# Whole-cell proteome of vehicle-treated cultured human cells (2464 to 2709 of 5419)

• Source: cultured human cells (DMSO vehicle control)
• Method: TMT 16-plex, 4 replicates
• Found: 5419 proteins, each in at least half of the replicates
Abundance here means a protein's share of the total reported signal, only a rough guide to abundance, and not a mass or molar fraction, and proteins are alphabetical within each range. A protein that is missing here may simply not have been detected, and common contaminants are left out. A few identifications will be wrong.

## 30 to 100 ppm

| Gene | Accession | Protein name |
| --- | --- | --- |
| AAR2 | Q9Y312 | Protein AAR2 homolog |
| AK3 | Q9UIJ7 | GTP:AMP phosphotransferase AK3, mitochondrial |
| AMPD2 | Q01433 | AMP deaminase 2 |
| ANKFY1 | Q9P2R3 | Rabankyrin-5 |
| ANKLE2 | Q86XL3 | Ankyrin repeat and LEM domain-containing protein 2 |
| ANP32E | Q9BTT0 | Acidic leucine-rich nuclear phosphoprotein 32 family member E |
| AP3S1 | Q92572 | AP-3 complex subunit sigma-1 |
| ASH2L | Q9UBL3 | Set1/Ash2 histone methyltransferase complex subunit ASH2 |
| ATP5MG | O75964 | ATP synthase F(0) complex subunit g, mitochondrial |
| ATP6V1F | Q16864 | V-type proton ATPase subunit F |
| ATXN2 | Q99700 | Ataxin-2 |
| BAG3 | O95817 | BAG family molecular chaperone regulator 3 |
| BOD1L1 | Q8NFC6 | Biorientation of chromosomes in cell division protein 1-like 1 |
| BRD8 | Q9H0E9 | Bromodomain-containing protein 8 |
| CASK | O14936 | Peripheral plasma membrane protein CASK |
| CDK14 | O94921 | Cyclin-dependent kinase 14 |
| CDK4 | P11802 | Cyclin-dependent kinase 4 |
| CDV3 | Q9UKY7 | Protein CDV3 homolog |
| CHST11 | Q9NPF2 | Carbohydrate sulfotransferase 11 |
| CMPK1 | P30085 | UMP-CMP kinase |
| CNOT1 | A5YKK6 | CCR4-NOT transcription complex subunit 1 |
| CNTNAP1 | P78357 | Contactin-associated protein 1 |
| COASY | Q13057 | Bifunctional coenzyme A synthase |
| COL12A1 | Q99715 | Collagen alpha-1(XII) chain |
| COX20 | Q5RI15 | Cytochrome c oxidase assembly protein COX20, mitochondrial |
| CSNK1G1 | Q9HCP0 | Casein kinase I isoform gamma-1 |
| CSNK1G3 | Q9Y6M4 | Casein kinase I isoform gamma-3 |
| CTSS | P25774 | Cathepsin S |
| CUX1 | P39880 | Homeobox protein cut-like 1 |
| CWF19L1 | Q69YN2 | CWF19-like protein 1 |
| CXCL8 | P10145 | Interleukin-8 |
| CYB5A | P00167 | Cytochrome b5 |
| DCTN3 | O75935 | Dynactin subunit 3 |
| DDX6 | P26196 | Probable ATP-dependent RNA helicase DDX6 |
| DNAJC11 | Q9NVH1 | DnaJ homolog subfamily C member 11 |
| DOCK9 | Q9BZ29 | Dedicator of cytokinesis protein 9 |
| EDC4 | Q6P2E9 | Enhancer of mRNA-decapping protein 4 |
| ELMO2 | Q96JJ3 | Engulfment and cell motility protein 2 |
| EML4 | Q9HC35 | Echinoderm microtubule-associated protein-like 4 |
| ENY2 | Q9NPA8 | Transcription and mRNA export factor ENY2 |
| EPHB4 | P54760 | Ephrin type-B receptor 4 |
| EXOC6B | Q9Y2D4 | Exocyst complex component 6B |
| EXOC7 | Q9UPT5 | Exocyst complex component 7 |
| FAM20B | O75063 | Glycosaminoglycan xylosylkinase |
| FNDC3A | Q9Y2H6 | Fibronectin type-III domain-containing protein 3A |
| FUNDC2 | Q9BWH2 | FUN14 domain-containing protein 2 |
| GABARAP | O95166 | Gamma-aminobutyric acid receptor-associated protein |
| GCLM | P48507 | Glutamate--cysteine ligase regulatory subunit |
| GEMIN5 | Q8TEQ6 | Gem-associated protein 5 |
| GOLGA3 | Q08378 | Golgin subfamily A member 3 |
| GOLIM4 | O00461 | Golgi integral membrane protein 4 |
| GOLM1 | Q8NBJ4 | Golgi membrane protein 1 |
| GORASP2 | Q9H8Y8 | Golgi reassembly-stacking protein 2 |
| GPAT3 | Q53EU6 | Glycerol-3-phosphate acyltransferase 3 |
| GSDME | O60443 | Gasdermin-E |
| GYG1 | P46976 | Glycogenin-1 |
| H1-10 | Q92522 | Histone H1.10 |
| HAGH | Q16775 | Hydroxyacylglutathione hydrolase, mitochondrial |
| HEG1 | Q9ULI3 | Protein HEG homolog 1 |
| ILK | Q13418 | Scaffold protein ILK |
| IST1 | P53990 | IST1 homolog |
| KIF13B | Q9NQT8 | Kinesin-like protein KIF13B |
| KIFC1 | Q9BW19 | Kinesin-like protein KIFC1 |
| LAMB1 | P07942 | Laminin subunit beta-1 |
| LIMD2 | Q9BT23 | LIM domain-containing protein 2 |
| LMAN2L | Q9H0V9 | VIP36-like protein |
| MAD2L1 | Q13257 | Mitotic spindle assembly checkpoint protein MAD2A |
| MAN1A1 | P33908 | Mannosyl-oligosaccharide 1,2-alpha-mannosidase IA |
| MAN2A2 | P49641 | Alpha-mannosidase 2x |
| MAPK9 | P45984 | Mitogen-activated protein kinase 9 |
| MBP | P02686 | Myelin basic protein |
| MED17 | Q9NVC6 | Mediator of RNA polymerase II transcription subunit 17 |
| MFN2 | O95140 | Mitofusin-2 |
| MMUT | P22033 | Methylmalonyl-CoA mutase, mitochondrial |
| MRPL16 | Q9NX20 | Large ribosomal subunit protein uL16m |
| MRPL32 | Q9BYC8 | Large ribosomal subunit protein bL32m |
| MRPL46 | Q9H2W6 | Large ribosomal subunit protein mL46 |
| MRPS7 | Q9Y2R9 | Small ribosomal subunit protein uS7m |
| MRS2 | Q9HD23 | Magnesium transporter MRS2 homolog, mitochondrial |
| MRTO4 | Q9UKD2 | mRNA turnover protein 4 homolog |
| MTX3 | Q5HYI7 | Metaxin-3 |
| NAE1 | Q13564 | NEDD8-activating enzyme E1 regulatory subunit |
| NCAPH | Q15003 | Condensin complex subunit 2 |
| NDUFV2 | P19404 | NADH dehydrogenase [ubiquinone] flavoprotein 2, mitochondrial |
| NEDD1 | Q8NHV4 | Protein NEDD1 |
| NHLRC2 | Q8NBF2 | NHL repeat-containing protein 2 |
| NMI | Q13287 | N-myc-interactor |
| NOP2 | P46087 | 28S rRNA (cytosine(4447)-C(5))-methyltransferase |
| NXF1 | Q9UBU9 | Nuclear RNA export factor 1 |
| OXR1 | Q8N573 | Oxidation resistance protein 1 |
| PEX3 | P56589 | Peroxisomal biogenesis factor 3 |
| PGM3 | O95394 | Phosphoacetylglucosamine mutase |
| PMPCA | Q10713 | Mitochondrial-processing peptidase subunit alpha |
| POLR1B | Q9H9Y6 | DNA-directed RNA polymerase I subunit RPA2 |
| PSEN1 | P49768 | Presenilin-1 |
| PTPA | Q15257 | Serine/threonine-protein phosphatase 2A activator |
| QKI | Q96PU8 | KH domain-containing RNA-binding protein QKI |
| RABAC1 | Q9UI14 | Prenylated Rab acceptor protein 1 |
| RAP1GDS1 | P52306 | Rap1 GTPase-GDP dissociation stimulator 1 |
| RB1 | P06400 | Retinoblastoma-associated protein |
| RBBP9 | O75884 | Serine hydrolase RBBP9 |
| RIC8A | Q9NPQ8 | Chaperone Ric-8A |
| RPAP3 | Q9H6T3 | RNA polymerase II-associated protein 3 |
| RPL22 | P35268 | Large ribosomal subunit protein eL22 |
| SAE1 | Q9UBE0 | SUMO-activating enzyme subunit 1 |
| SCAF11 | Q99590 | Protein SCAF11 |
| SCAMP1 | O15126 | Secretory carrier-associated membrane protein 1 |
| SGSH | P51688 | N-sulphoglucosamine sulphohydrolase |
| SIKE1 | Q9BRV8 | Suppressor of IKBKE 1 |
| SLC30A7 | Q8NEW0 | Zinc transporter 7 |
| SLC35B2 | Q8TB61 | Adenosine 3'-phospho 5'-phosphosulfate transporter 1 |
| SLC4A2 | P04920 | Anion exchange protein 2 |
| SLC9A6 | Q92581 | Sodium/hydrogen exchanger 6 |
| SLMAP | Q14BN4 | Sarcolemmal membrane-associated protein |
| SMAD2 | Q15796 | Mothers against decapentaplegic homolog 2 |
| SMARCE1 | Q969G3 | SWI/SNF-related matrix-associated actin-dependent regulator of chromatin subfamily E member 1 |
| SMURF1 | Q9HCE7 | E3 ubiquitin-protein ligase SMURF1 |
| SNAP23 | O00161 | Synaptosomal-associated protein 23 |
| SPRYD4 | Q8WW59 | SPRY domain-containing protein 4 |
| SRCAP | Q6ZRS2 | Helicase SRCAP |
| SRPX | P78539 | Sushi repeat-containing protein SRPX |
| STOM | P27105 | Stomatin |
| SYTL4 | Q96C24 | Synaptotagmin-like protein 4 |
| TACC2 | O95359 | Transforming acidic coiled-coil-containing protein 2 |
| TAOK3 | Q9H2K8 | Serine/threonine-protein kinase TAO3 |
| TAX1BP1 | Q86VP1 | Tax1-binding protein 1 |
| TBL2 | Q9Y4P3 | Transducin beta-like protein 2 |
| TFB1M | Q8WVM0 | Dimethyladenosine transferase 1, mitochondrial |
| THNSL1 | Q8IYQ7 | Threonine synthase-like 1 |
| TIA1 | P31483 | Cytotoxic granule associated RNA binding protein TIA1 |
| TMEM30A | Q9NV96 | Cell cycle control protein 50A |
| TMEM87A | Q8NBN3 | Transmembrane protein 87A |
| TNFSF15 | O95150 | Tumor necrosis factor ligand superfamily member 15 |
| TOR4A | Q9NXH8 | Torsin-4A |
| TP53RK | Q96S44 | EKC/KEOPS complex subunit TP53RK |
| TRMT5 | Q32P41 | tRNA (guanine(37)-N(1))-methyltransferase |
| TSPAN14 | Q8NG11 | Tetraspanin-14 |
| TUBGCP3 | Q96CW5 | Gamma-tubulin complex component 3 |
| TXNIP | Q9H3M7 | Thioredoxin-interacting protein |
| UBE3A | Q05086 | Ubiquitin-protein ligase E3A |
| UBXN1 | Q04323 | UBX domain-containing protein 1 |
| VASP | P50552 | Vasodilator-stimulated phosphoprotein |
| VPS33A | Q96AX1 | Vacuolar protein sorting-associated protein 33A |
| WDR48 | Q8TAF3 | WD repeat-containing protein 48 |
| XPNPEP1 | Q9NQW7 | Xaa-Pro aminopeptidase 1 |

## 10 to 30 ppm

| Gene | Accession | Protein name |
| --- | --- | --- |
| ABHD11 | Q8NFV4 | sn-1-specific diacylglycerol lipase ABHD11 |
| ARFGAP3 | Q9NP61 | ADP-ribosylation factor GTPase-activating protein 3 |
| ARFGEF1 | Q9Y6D6 | Brefeldin A-inhibited guanine nucleotide-exchange protein 1 |
| ARMCX1 | Q9P291 | Armadillo repeat-containing X-linked protein 1 |
| ATXN10 | Q9UBB4 | Ataxin-10 |
| BAIAP2 | Q9UQB8 | BAR/IMD domain-containing adapter protein 2 |
| BCAR3 | O75815 | Breast cancer anti-estrogen resistance protein 3 |
| BRI3BP | Q8WY22 | BRI3-binding protein |
| CFAP20 | Q9Y6A4 | Cilia- and flagella-associated protein 20 |
| COX7A2 | P14406 | Cytochrome c oxidase subunit 7A2, mitochondrial |
| CTCF | P49711 | Transcriptional repressor CTCF |
| DBT | P11182 | Lipoamide acyltransferase component of branched-chain alpha-keto acid dehydrogenase complex, mitochondrial |
| DHODH | Q02127 | Dihydroorotate dehydrogenase (quinone), mitochondrial |
| DOCK4 | Q8N1I0 | Dedicator of cytokinesis protein 4 |
| DOCK6 | Q96HP0 | Dedicator of cytokinesis protein 6 |
| EML2 | O95834 | Echinoderm microtubule-associated protein-like 2 |
| EXOC3 | O60645 | Exocyst complex component 3 |
| F11R | Q9Y624 | Junctional adhesion molecule A |
| FAHD1 | Q6P587 | Oxaloacetate tautomerase FAHD1, mitochondrial |
| FAM91A1 | Q658Y4 | Protein FAM91A1 |
| FHL1 | Q13642 | Four and a half LIM domains protein 1 |
| GAS6 | Q14393 | Growth arrest-specific protein 6 |
| HERC4 | Q5GLZ8 | Probable E3 ubiquitin-protein ligase HERC4 |
| HIP1R | O75146 | Huntingtin-interacting protein 1-related protein |
| HTRA2 | O43464 | Serine protease HTRA2, mitochondrial |
| IRF2BPL | Q9H1B7 | Probable E3 ubiquitin-protein ligase IRF2BPL |
| IRGQ | Q8WZA9 | Immunity-related GTPase family Q protein |
| JMJD6 | Q6NYC1 | Bifunctional arginine demethylase and lysyl-hydroxylase JMJD6 |
| KIF3A | Q9Y496 | Kinesin-like protein KIF3A |
| MANBA | O00462 | Beta-mannosidase |
| MAPK12 | P53778 | Mitogen-activated protein kinase 12 |
| MGAT4B | Q9UQ53 | Alpha-1,3-mannosyl-glycoprotein 4-beta-N-acetylglucosaminyltransferase B |
| MLPH | Q9BV36 | Melanophilin |
| MRC2 | Q9UBG0 | C-type mannose receptor 2 |
| MRPL20 | Q9BYC9 | Large ribosomal subunit protein bL20m |
| MTOR | P42345 | Serine/threonine-protein kinase mTOR |
| MYADM | Q96S97 | Myeloid-associated differentiation marker |
| NAPG | Q99747 | Gamma-soluble NSF attachment protein |
| NDUFAF1 | Q9Y375 | Complex I intermediate-associated protein 30, mitochondrial |
| NECAP2 | Q9NVZ3 | Adaptin ear-binding coat-associated protein 2 |
| NELFCD | Q8IXH7 | Negative elongation factor C/D |
| NIPBL | Q6KC79 | Nipped-B-like protein |
| NIT1 | Q86X76 | Deaminated glutathione amidase |
| NOSIP | Q9Y314 | Nitric oxide synthase-interacting protein |
| PAM | P19021 | Peptidyl-glycine alpha-amidating monooxygenase |
| PCID2 | Q5JVF3 | PCI domain-containing protein 2 |
| PCSK9 | Q8NBP7 | Proprotein convertase subtilisin/kexin type 9 |
| PDCD10 | Q9BUL8 | Programmed cell death protein 10 |
| PDCL3 | Q9H2J4 | Phosducin-like protein 3 |
| PFDN4 | Q9NQP4 | Prefoldin subunit 4 |
| PLPP2 | O43688 | Phospholipid phosphatase 2 |
| PLSCR3 | Q9NRY6 | Phospholipid scramblase 3 |
| PLXNA2 | O75051 | Plexin-A2 |
| POGLUT1 | Q8NBL1 | Protein O-glucosyltransferase 1 |
| POLR1A | O95602 | DNA-directed RNA polymerase I subunit RPA1 |
| PPM1F | P49593 | Protein phosphatase 1F |
| PPP2R5E | Q16537 | Serine/threonine-protein phosphatase 2A 56 kDa regulatory subunit epsilon isoform |
| PRKCD | Q05655 | Protein kinase C delta type |
| PRKCI | P41743 | Protein kinase C iota type |
| PTBP2 | Q9UKA9 | Polypyrimidine tract-binding protein 2 |
| PTPRS | Q13332 | Receptor-type tyrosine-protein phosphatase S |
| PURA | Q00577 | Transcriptional activator protein Pur-alpha |
| PWP1 | Q13610 | Periodic tryptophan protein 1 homolog |
| RABGGTA | Q92696 | Geranylgeranyl transferase type-2 subunit alpha |
| RBBP6 | Q7Z6E9 | E3 ubiquitin-protein ligase RBBP6 |
| RFC5 | P40937 | Replication factor C subunit 5 |
| RHOF | Q9HBH0 | Rho-related GTP-binding protein RhoF |
| S100A16 | Q96FQ6 | Protein S100-A16 |
| SERPINI1 | Q99574 | Neuroserpin |
| SLC27A1 | Q6PCB7 | Long-chain fatty acid transport protein 1 |
| SLC30A1 | Q9Y6M5 | Proton-coupled zinc antiporter SLC30A1 |
| SMIM12 | Q96EX1 | Small integral membrane protein 12 |
| SNRNP40 | Q96DI7 | U5 small nuclear ribonucleoprotein 40 kDa protein |
| SNX1 | Q13596 | Sorting nexin-1 |
| SNX12 | Q9UMY4 | Sorting nexin-12 |
| SPECC1L | Q69YQ0 | Cytospin-A |
| SRRM1 | Q8IYB3 | Serine/arginine repetitive matrix protein 1 |
| STIM1 | Q13586 | Stromal interaction molecule 1 |
| STX16 | O14662 | Syntaxin-16 |
| SYNJ2BP | P57105 | Synaptojanin-2-binding protein |
| THBD | P07204 | Thrombomodulin |
| TIMM21 | Q9BVV7 | Mitochondrial import inner membrane translocase subunit Tim21 |
| TMEM245 | Q9H330 | Transmembrane protein 245 |
| TMEM87B | Q96K49 | Transmembrane protein 87B |
| TNFRSF10D | Q9UBN6 | Tumor necrosis factor receptor superfamily member 10D |
| TOP1 | P11387 | DNA topoisomerase 1 |
| TPX2 | Q9ULW0 | Targeting protein for Xklp2 |
| TRIP13 | Q15645 | Pachytene checkpoint protein 2 homolog |
| TSPAN15 | O95858 | Tetraspanin-15 |
| TTC13 | Q8NBP0 | Tetratricopeptide repeat protein 13 |
| TTC19 | Q6DKK2 | Tetratricopeptide repeat protein 19, mitochondrial |
| TUSC3 | Q13454 | Dolichyl-diphosphooligosaccharide--protein glycosyltransferase subunit TUSC3 |
| USP15 | Q9Y4E8 | Ubiquitin carboxyl-terminal hydrolase 15 |
| UTP6 | Q9NYH9 | U3 small nucleolar RNA-associated protein 6 homolog |
| VPS13C | Q709C8 | Intermembrane lipid transfer protein VPS13C |
| VTA1 | Q9NP79 | Vacuolar protein sorting-associated protein VTA1 homolog |
| WASF2 | Q9Y6W5 | Actin-binding protein WASF2 |
| ZFPL1 | O95159 | Zinc finger protein-like 1 |
| ZNF516 | Q92618 | Zinc finger protein 516 |
| ZNF622 | Q969S3 | Cytoplasmic 60S subunit biogenesis factor ZNF622 |
| ZW10 | O43264 | Centromere/kinetochore protein zw10 homolog |